Prpf38a – Pre-mRNA-splicing factor 38A, Mus musculus [Q4FK66]

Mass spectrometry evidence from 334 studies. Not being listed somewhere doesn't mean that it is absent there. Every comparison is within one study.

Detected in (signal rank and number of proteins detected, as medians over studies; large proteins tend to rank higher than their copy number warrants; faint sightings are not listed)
- primary neurons; #960 of 9200 (1 study)
- immortalized macrophages; #800 of 4900 (1 study)
- cerebral microvessels; #610 of 2300 (1 study)
- hepatoma cells; #1700 of 8600 (1 study)
- hematopoietic progenitor cells; #1600 of 6600 (1 study)
- lymph node T cells; #1600 of 7000 (1 study)
- thymus; #1700 of 7900 (2 studies, 1600 to 1900)
- activated splenocytes; #1400 of 5000 (1 study)
- preMegE bone marrow progenitors; #1300 of 4200 (1 study)
- orthotopic ovarian tumor; #610 of 930 (1 study)
- CD4+ T cells; #1600 of 6600 (8 studies, middle half 1400 to 2000)
- CD8+ T cells; #1700 of 6600 (13 studies, middle half 1500 to 2300)
- somites; #1800 of 7500 (1 study)
- activated B cells; #1900 of 7800 (2 studies, 1400 to 2400)
- pluripotent stem cells; #1800 of 7000 (1 study)
- activated CD4+ T cells; #1500 of 4600 (2 studies, 1200 to 1800)
- mIMCD-3 cells; #1600 of 5100 (2 studies, 960 to 2200)
- B16 cells; #1600 of 5600 (1 study)
- splenic red pulp macrophages; #1800 of 6400 (1 study)
- anterior presomitic mesoderm; #1900 of 7500 (1 study)
- BMA3.1A7 cells; #1700 of 5500 (1 study)
- natural killer cells; #1500 of 4600 (2 studies, 1400 to 1600)
- head; #1700 of 5800 (1 study)
- preCFU-E bone marrow progenitors; #1500 of 4400 (1 study)
- blood progenitor cells; #2100 of 8300 (1 study)
- marginal zone B cells; #1600 of 4900 (1 study)
- splenic marginal zone B cells; #1600 of 4900 (1 study)
- T cells; #1800 of 6100 (3 studies, 1100 to 1800)
- lineage-negative bone marrow cells; #1500 of 4000 (1 study)
- spleen T cells; #1300 of 3300 (1 study)
- spinal cord macrophages; #2200 of 8400 (1 study)
- gastruloids; #1700 of 5000 (1 study)
- B cells; #1900 of 6000 (3 studies, 1700 to 4500)
- kidney medullary cells; #1600 of 4200 (1 study)
- embryonic stem cells; #1700 of 4900 (26 studies, middle half 1300 to 2200)
- spleen; #2200 of 8100 (7 studies, 1400 to 4400)
- lung adenocarcinoma cells; #1900 of 5500 (1 study)
- naive CD8+ T cells; #1700 of 4700 (2 studies, 1100 to 2400)
- neural stem cells; #1600 of 4000 (3 studies, 1400 to 1700)
- small cell lung cancer cells; #1900 of 5700 (1 study)
- LLC cells; #1900 of 5500 (1 study)
- spleen B cells; #2000 of 5900 (2 studies)
- posterior presomitic mesoderm; #2300 of 7400 (1 study)
- γδT17 cells; #2100 of 6100 (1 study)
- cytotoxic T cells; #2200 of 6600 (5 studies, 1900 to 2500)
- embryo; #2000 of 5700 (1 study)
- peritoneal macrophages; #2200 of 6800 (1 study)
- pre-B cells; #1500 of 3000 (2 studies, 1000 to 2000)
- cortical GFP-negative cells; #1700 of 3900 (2 studies, 1700 to 1800)
- GT1-7 cells; #1800 of 4200 (1 study)
- preosteoclasts; #2100 of 5600 (1 study)
- Th2 cells; #2400 of 7200 (2 studies, 2300 to 2400)
- T-cell blasts; #1800 of 4100 (1 study)
- activated T cells; #1400 of 2300 (1 study)
- Hepa 1-6 cells; #2200 of 6100 (2 studies, 1600 to 2900)
- kidney glomerulus; #2700 of 8800 (1 study)
- J774A.1 cells; #2200 of 5900 (1 study)
- CGR8 cells; #2300 of 6000 (1 study)
- testis; #2600 of 7800 (4 studies, 2100 to 3300)
- primary myoblasts; #2100 of 5000 (2 studies, 2100 to 2200)
- retina; #2300 of 5900 (4 studies, 1600 to 3100)
- neocortex; #2200 of 5100 (1 study)
- intestinal epithelial cells; #2600 of 7300 (1 study)
- forebrain excitatory neurons; #2100 of 4700 (1 study)
- bone marrow pro/pre-B cells; #2000 of 4200 (1 study)
- immortalized bone marrow-derived macrophages; #2200 of 5100 (3 studies, 2100 to 3300)
- MEF cells; #2200 of 5100 (1 study)
- RAW264.7 cells; #2300 of 5300 (3 studies, 1800 to 3000)
- MutuDC cells; #2500 of 6400 (1 study)
- lung neutrophils; #2000 of 4000 (2 studies, 1700 to 2300)
- mammary xenograft tumor (Homo sapiens with Mus musculus); #2800 of 8100 (1 study)
- naive CD4+ T cells; #2000 of 3800 (3 studies, 1600 to 2100)
- muscle stem cells; #2400 of 5900 (2 studies, 1900 to 3000)
- neural retina; #2500 of 6200 (2 studies, 1700 to 3300)
- colon; #3000 of 8800 (3 studies, 2300 to 4600)
- glomerular endothelial cells; #2000 of 4000 (1 study)
- embryonic fibroblasts; #2400 of 5700 (18 studies, middle half 2200 to 2700)
- Th17 cells; #2200 of 4600 (2 studies, 1700 to 2700)
- mammary tumor cells; #1700 of 2700 (1 study)
- pancreatic islets; #3000 of 8400 (3 studies, 2700 to 5800)
- IMG microglial cells; #2900 of 7700 (2 studies, 2500 to 3300)
- fibroblasts; #2700 of 6400 (2 studies, 1900 to 3400)
- inhibitory forebrain neurons; #2100 of 3800 (1 study)
- Ba/F3 cells; #2500 of 5300 (2 studies, 2400 to 2500)
- lung tumor; #2300 of 4400 (1 study)
- fetal liver HSPCs; #2100 of 3800 (1 study)
- colon (Mus musculus with Citrobacter rodentium); #2400 of 4700 (1 study)
- microglia; #2700 of 6000 (7 studies, 1300 to 3700)
- N9 microglia; #2700 of 6300 (1 study)
- cultured microglia; #2900 of 7000 (1 study)
- spinal cord stem cell cultures; #3000 of 7700 (1 study)
- mesangial cells; #2000 of 3500 (1 study)
- podocytes; #2100 of 3500 (1 study)
- cardiac outflow tract; #2800 of 6200 (1 study)
- brain; #3000 of 7100 (6 studies, 2700 to 4900)
- small intestine epithelium; #2300 of 4200 (2 studies, 1700 to 3000)
- spermatogonia; #2800 of 5900 (2 studies, 1800 to 3700)
- Hoxb8 progenitor cells; #2500 of 4800 (1 study)
- cerebellum; #2900 of 6600 (5 studies, 1500 to 3800)
- bone marrow-derived dendritic cells; #2100 of 3200 (1 study)
- forebrain; #3200 of 7600 (1 study)
- pancreatic cancer organoids; #2600 of 5100 (1 study)
- CLU177 cells; #2400 of 4100 (1 study)
- lung fibroblasts; #3100 of 7100 (1 study)
- B16-F10 cells; #3200 of 7400 (1 study)
- jejunum; #2700 of 5400 (3 studies, 1500 to 3200)
- Paneth cells (Mus musculus with Salmonella enterica); #2500 of 4600 (1 study)
- ovary; #3100 of 6900 (2 studies, 2900 to 3300)
- bone marrow-derived macrophages; #2900 of 6200 (7 studies, 2100 to 4100)
- colon epithelium (Mus musculus with Citrobacter rodentium); #3000 of 6300 (1 study)
- Paneth cells; #2500 of 4600 (1 study)
- bEnd.3 cells; #2800 of 5600 (1 study)
- cortical neurons; #2900 of 5800 (6 studies, 940 to 5100)
- macrophages; #2800 of 5500 (2 studies, 2500 to 3200)
- bone marrow neutrophils; #2400 of 4000 (3 studies, 2300 to 2500)
- dentate gyrus granule cell layer; #2400 of 3700 (1 study)
- round spermatids; #3000 of 6100 (2 studies, 2600 to 3400)
- alveolar type 2 cells; #2400 of 3700 (1 study)
- bone marrow; #3100 of 6200 (3 studies, 1600 to 4100)
- Neuro-2a cells; #3300 of 7200 (2 studies)
- iKras PDAC cells; #2800 of 5100 (1 study)
- cortical cultures; #2600 of 4200 (1 study)
- LM3 cells; #3000 of 5800 (1 study)
- colon epithelial cells; #3000 of 5800 (4 studies, 2000 to 3700)
- AML cells; #3000 of 5600 (1 study)
- brain endothelial cells; #3200 of 6400 (2 studies, 2800 to 3500)
- NSC-34 cells; #3200 of 6300 (1 study)
- intestinal organoids; #3000 of 5300 (2 studies, 2900 to 3000)
- Y1 cells; #2400 of 3400 (1 study)
- MIN6 cells; #3700 of 8300 (1 study)
- cortical cultures (Mus musculus with Human alphaherpesvirus 1); #2600 of 4100 (1 study)
- peritoneal exudate cells; #2800 of 4700 (1 study)
- mast cells; #3300 of 6600 (1 study)
- nucleus pulposus; #2700 of 4300 (1 study)
- BV-2 cells; #3200 of 6200 (3 studies, 2600 to 3300)
- embryo head; #3500 of 7400 (1 study)
- lung; #3700 of 8200 (6 studies, 1600 to 4900)
- NIH-3T3 cells; #3100 of 5700 (5 studies, 1800 to 3400)
- mini-oocytes; #3200 of 6000 (1 study)
- AML12 cells; #3100 of 5800 (2 studies, 2300 to 4000)
- liver sinusoidal endothelial cells; #3400 of 6500 (1 study)
- spinal cord neural stem cells; #3100 of 5400 (1 study)
- astrocytes; #3500 of 6800 (2 studies, 3100 to 3900)
- blastocyst; #3000 of 5100 (2 studies, 2800 to 3300)
- C2C12 cells; #3300 of 6100 (2 studies, 2800 to 3900)
- bone marrow monocytes; #2800 of 4200 (1 study)
- peritoneal mast cells; #2900 of 4700 (1 study)
- liver; #3500 of 6800 (17 studies, middle half 3200 to 4200)
- spermatocytes; #3600 of 7000 (1 study)
- Hoxb8-derived neutrophils; #2700 of 3900 (1 study)
- stomach; #3900 of 8000 (2 studies, 2900 to 4800)
- pancreatic cancer cells; #3700 of 7100 (1 study)
- cancer-associated fibroblasts; #3300 of 5500 (1 study)
- glomeruli; #4300 of 9700 (1 study)
- E0771 cells; #3400 of 6000 (1 study)
- paw skin; #3700 of 6900 (2 studies, 3300 to 4200)
- calvaria; #3000 of 4600 (1 study)
- skeletal muscle; #3900 of 7500 (2 studies, 3800 to 4000)
- cortical neurons (Mus musculus with West Nile virus); #3100 of 4800 (1 study)
- kidney; #3500 of 5900 (10 studies, middle half 2500 to 3600)
- intestine; #4000 of 7800 (2 studies, 3800 to 4300)
- ileum; #3600 of 6100 (1 study)
- proximal colon; #3500 of 5900 (1 study)
- pancreatic epithelial cells; #3400 of 5400 (1 study)
- brown adipose tissue; #3600 of 5700 (2 studies, 2900 to 4200)
- distal colon; #3700 of 6000 (1 study)
- MH22a cells; #3900 of 6300 (1 study)
- thoracic aorta; #4400 of 7900 (1 study)
- small intestine; #3900 of 6000 (2 studies, 3400 to 4400)
- bone marrow inflammatory monocytes; #4200 of 6700 (1 study)
- glomerulus; #4400 of 7400 (2 studies, 3900 to 4900)
- hippocampal neurons; #4400 of 7300 (2 studies, 4100 to 4700)
- pelvis; #4000 of 6100 (1 study)
- hippocampus; #4500 of 7700 (3 studies, 4100 to 5100)
- dorsal root ganglion; #4900 of 8800 (2 studies, 4500 to 5200)
- pancreas; #4500 of 7400 (2 studies, 3400 to 5500)
- tenocytes; #4100 of 6200 (1 study)
- cortical astrocytes; #4300 of 6500 (1 study)
- large intestine; #4800 of 7300 (1 study)
- kidney tubules; #4600 of 6600 (1 study)
- ML-1 cells; #4800 of 7000 (1 study)
- striatum; #5400 of 8800 (1 study)
- gonadal white adipocytes; #5200 of 7600 (1 study)
- hippocampal graft (Homo sapiens with Mus musculus); #5300 of 7600 (1 study)

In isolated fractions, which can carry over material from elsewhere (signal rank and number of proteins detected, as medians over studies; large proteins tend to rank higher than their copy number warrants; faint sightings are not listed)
- liver, pericentric heterochromatin; #320 of 2100 (1 study)
- brain, nucleus; #420 of 3100 (1 study)
- early differentiated embryonic stem cells, chromatin; #540 of 4200 (1 study)
- epiblast stem cells, chromatin; #570 of 4000 (1 study)
- pachytene/diplotene/diakinesis spermatocytes, chromatin; #420 of 2000 (1 study)
- pluripotent stem cells, chromatin; #690 of 5600 (1 study)
- embryonic stem cells, chromatin; #550 of 3500 (5 studies, 210 to 820)
- brain, pericentric heterochromatin; #570 of 2800 (1 study)
- embryonic stem cells, nucleus; #880 of 6700 (1 study)
- forebrain excitatory neurons, nucleus; #580 of 2100 (1 study)
- embryonic stem cells, nuclear extract; #800 of 3800 (1 study)
- liver, nucleus; #720 of 2800 (1 study)
- mesothelial cells, membranes; #1400 of 6000 (1 study)

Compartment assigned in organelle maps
- nucleus; liver, RAW264.7 cells
- nucleus, non-chromatin; E14TG2a cells

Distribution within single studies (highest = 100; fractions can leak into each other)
- kidney 100, liver 67, brain 50
- microglia 100, cultured microglia 19, BV-2 cells 18
- paw skin 100, dorsal root ganglion 49, sciatic nerve 30, dorsal spinal cord 23
- fractions of neural stem cells: nucleus 100, whole 28, cytosol 23

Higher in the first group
- primary B cells from mouse lymph nodes; activated vs naive: 1.7-fold (n=3)
- blastocysts from C57BL/6J female x PWK/PhJ male mice, cultured in vitro from 8-cell embryos vs full-grown oocytes of C57BL/6J female mice; blastocyst vs full-grown oocyte: quantified only in Blastocyst (n=2)
- mouse embryonic fibroblasts and early iPSC colonies during reprogramming with Yamanaka factors; CYLD-deficient vs wild-type, day 4 of reprogramming: 1.5-fold (n=3)
- mouse embryonic fibroblasts and early iPSC colonies during reprogramming with Yamanaka factors; day 3 vs day 0 of reprogramming, wild-type: 2.5-fold (n=3)
- primary hepatocytes isolated from mouse liver, cultured; Lrrc58 siRNA B vs scramble siRNA: 1.4-fold (n=5)
- oocyte-like cells (mini-oocytes) induced in culture from mouse embryonic stem cells vs fully grown oocytes collected from ovaries of mice; 4F mini-oocytes (day 21) vs in vivo fully grown oocytes: 2.7-fold (n=3)

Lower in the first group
- cytoplasmic fraction of bone marrow cells from INR leukemic mice co-cultured with bone marrow endothelial cells; Compound 27 Elovl1 inhibitor (5 days) vs vehicle: 1.5-fold (n=3)
- brain of C57BL/6J mice; 4 weeks vs 1 week of age: 1.8-fold (n=9)
- decellularized extracellular matrix of colon from mice; DSS colitis day 80 vs healthy: 2-fold (n=5)
- mouse EPP2 pancreatic cancer cells with doxycycline-induced Cas9; Ctu1 knockout vs control, both with 50 nM rapamycin: 1.9-fold (n=5)
- mouse EPP2 pancreatic cancer cells with doxycycline-induced Cas9; Elp3 knockout vs control, both with 50 nM rapamycin: 1.9-fold (n=5)
- mouse EPP2 pancreatic cancer cells with doxycycline-induced Cas9; 50 nM rapamycin (40 h) vs DMSO in Ctu1 knockout cells: 1.9-fold (n=5)
- mouse EPP2 pancreatic cancer cells with doxycycline-induced Cas9; 50 nM rapamycin (40 h) vs DMSO in Elp3 knockout cells: 1.6-fold (n=5)
- mouse embryonic stem cell-derived gastruloids; 48 h vs 0 h: 1.9-fold (n=3)
- cultured primary mouse mast cells; IgE and IL-4 vs untreated: 1.7-fold (n=4)
- oocytes isolated from mouse ovaries; postnatal day 15 vs day 10: 3.2-fold (n=6)

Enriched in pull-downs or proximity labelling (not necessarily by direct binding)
- anti-HA pull-downs from mouse B3 pre-B cells; HA-IKZF1 wild-type pull-down vs control cells pull-down: 12-fold (n=3)
- ChIP pull-downs of crosslinked chromatin from mouse R1E embryonic stem cells; TRF2 ChIP vs IgG ChIP: 2.9-fold (n=4)
- ChIP pull-downs of crosslinked chromatin from mouse liver; TRF2 ChIP vs IgG ChIP: 4.2-fold (n=4)
- RIME antibody pull-downs from mouse Neuro-2a cells; anti-ARGLU1 pull-down vs IgG, both dexamethasone-treated: 9.8-fold (n=2)
- antibody-guided proximity-labeling pull-downs from mouse RAW264.7 macrophage cells; SSBP1 antibody vs PABPC1 antibody: 3.6-fold (n=3)
- streptavidin pull-downs of APEX2-biotinylated proteins from the striatum of adult mice with Anxa1-Cre-targeted dopamine axons; Anxa1-Cre APEX2 pull-down vs Cre-negative control, Lrrk2 G2019S vehicle: 8.6-fold (n=3)

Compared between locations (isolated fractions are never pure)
- Mus musculus; brain capillary fraction vs whole brain lysate: 2.3-fold higher (n=4)
- Mus musculus; cerebellum vs frontal cortex: 2.4-fold higher (n=8)
- Mus musculus; GFP-positive interneurons vs GFP-negative cells, both sham: 2.1-fold higher (n=6)
- fractions of E14 mouse embryonic stem cells; nuclear extract vs cytosolic fraction: quantified only in Nuclear extract (n=2)
- Mus musculus; kidney vs brain: 2-fold higher (n=2)
- Mus musculus nuclear extract; lung vs liver, ZT7: 2.3-fold lower (n=3)
- mouse neural stem cells; nucleus vs whole cell input: 3.6-fold higher (n=4)
- mouse neural stem cells; nucleus vs cytosol: 4.3-fold higher (n=4)
- Mus musculus T-cell blasts; TIS vs parental cell lysate: 4.6-fold lower (n=3)
- Mus musculus T-cell blasts; exosomes vs parental cell lysate: 6.2-fold lower (n=3)
- Mus musculus T-cell blasts; TIS vs parental cell lysate: 3.1-fold lower (n=3)
- Mus musculus T-cell blasts; exosomes vs parental cell lysate: 2.2-fold lower (n=3)

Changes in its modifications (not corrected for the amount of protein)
- S194 phosphorylation (Q4FK66): mouse NIH3T3 cell clones stably expressing human Erk1; day 3 vs day 1 after plating, Erk1 R84H: 2.1-fold higher (n=3)
- S260 and/or S262 phosphorylation (Q4FK66): mouse 3T3-L1 adipocytes differentiated in culture; chronic insulin vs untreated, both insulin-stimulated: 3-fold lower (n=4)
- S260 and/or S262 phosphorylation (Q4FK66): mouse 3T3-L1 adipocytes differentiated in culture; TNF vs untreated, both unstimulated: 5.4-fold lower (n=4)
- S279 and/or S281 phosphorylation (Q4FK66): mouse Ba/F3 pro-B cells expressing JAK2; JAK2 V617F vs wild-type JAK2, both untreated: quantified only in WT untreated (n=4)
- S296 phosphorylation (Q4FK66): hippocampus of adult male C57BL/6N mice; pilocarpine-induced status epilepticus vs mock treatment, both 24 h after, diazepam given to both: 14-fold higher (n=4)